## Small-molecule composition of subcutaneous white fat from aged female floxed-control mice (GC-MS)

Subcutaneous white adipose tissue was collected from female floxed-control mice aged about 13 to 14 months after a 6-hour fast. The polar and free fatty acid fraction of a methanol/water extract was profiled by targeted GC-MS of trimethylsilyl derivatives. These mice are the controls in a study in which females lacking estrogen receptor alpha in cardiac myocytes become obese.

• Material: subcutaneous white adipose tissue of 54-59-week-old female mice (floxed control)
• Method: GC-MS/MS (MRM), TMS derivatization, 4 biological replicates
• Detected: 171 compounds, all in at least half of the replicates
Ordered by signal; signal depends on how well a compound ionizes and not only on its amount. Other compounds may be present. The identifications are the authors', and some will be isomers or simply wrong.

• myo-Inositol
• Palmitic acid
• Mannose
• Leucine
• N-Acetylalanine
• N-Acetylgalactosamine
• Oleic acid
• Valine
• Urea
• Proline
• Stearic acid
• Serine
• Glycerol
• Isoleucine
• N-Acetylglucosamine
• Glycine
• Linoleic acid
• Galactose
• Hypoxanthine
• Glutamic acid
• Benzoic acid
• Nicotinamide
• Nonanoic acid
• Alanine
• 3-Hydroxybutyric acid
• Threonic acid
• Phenylalanine
• Inosine
• Threonine
• Glycerol 3-phosphate
• Lactic acid
• Ethanolamine
• Glyceric acid
• Cysteine
• Glutamine
• Palmitoleic acid
• Citric acid
• Pyroglutamic acid
• Elaidic acid
• Sarcosine
• Xanthine
• Aspartic acid
• Creatinine
• Tyrosine
• N-Formylmethionine
• 3-Aminoglutaric acid
• EPA
• Glycolic acid
• Phosphoethanolamine
• Lysine
• Uracil
• Arachidonic acid
• Succinic acid
• 3-Hydroxyisobutyric acid
• Ornithine
• Pantothenic acid
• Oxalic acid
• Uric acid
• Fumaric acid
• 4-Hydroxyproline
• Caprylic acid
• Glyceraldehyde
• Spermidine
• Hydroxypropionic acid
• Malic acid
• 2-Aminopimelic acid
• Lauric acid
• Arginine
• Aminoadipic acid
• Capric acid
• 4-Hydroxybenzoic acid
• Acetoacetic acid
• Psicose
• Sucrose
• Trehalose
• Cholesterol
• Heptadecanoic acid
• Uridine
• Asparagine
• Sorbose
• Putrescine
• Histamine
• Adenosine
• MG O-18:0
• Leucic acid
• 3-Phosphoglyceric acid
• Dimethylglycine
• Methionine
• Adenine
• Dopamine
• 3-Hydroxyisovaleric acid
• Dihydrouracil
• Tagatose
• 2-Hydroxybutyric acid
• Lactitol
• Glucose 6-phosphate
• Sedoheptulose 7-phosphate
• Tryptophan
• Glutathione
• Tryptamine
• beta-Alanine
• Docosahexaenoic acid
• Ethylmalonic acid
• 1,5-Anhydrosorbitol
• Hypotaurine
• Guanosine
• 1-Hexadecanol
• Galacturonic acid
• Glutaric acid
• Xylose
• Mannose 6-phosphate
• Pyruvic acid
• N-Acetylaspartic acid
• Fructose 1-phosphate
• 2-Hydroxyisobutyric acid
• Adipic acid
• Phosphoenolpyruvic acid
• GABA
• Gluconic acid
• Phenylacetic acid
• D-2-Aminobutyric acid
• Xylitol
• Octopamine
• Citramalic acid
• Isocitric acid
• Fucose
• Azelaic acid
• Itaconic acid
• Nicotinic acid
• Erythrulose
• Isomaltose
• Ribitol
• 2-Phosphoglyceric acid
• Arabitol
• Rhamnose
• Glutamic acid gamma-methyl ester
• Xanthosine
• 2-Glycerophosphoric acid
• N-Acetylserine
• Maltitol
• 5-Methoxytryptamine
• Hydroxyphenyllactic acid
• Tartaric acid
• N-Acetylglutamine
• 2-Hydroxyglutaric acid
• Kynurenine
• Guanine
• Glycyl-glycine
• Thymine
• Threitol
• Methylsuccinic acid
• 5-Aminopentanoic acid
• Maleic acid
• Phenyllactic acid
• Mesaconic acid
• Fructose 6-phosphate
• Acetylglycine
• 4-Hydroxyphenylacetic acid
• cis-Aconitic acid
• Cadaverine
• Oxaloacetic acid
• Histidine
• 2-Hydroxy-3-methylbutyric acid
• Homocysteine
• 7-Methylguanine
• Methylmalonic acid
• Pimelic acid
• Homoserine
• 3-Hydroxyanthranilic acid
• Allantoin
• Cystathionine

Triglycerides themselves are not measured by this method.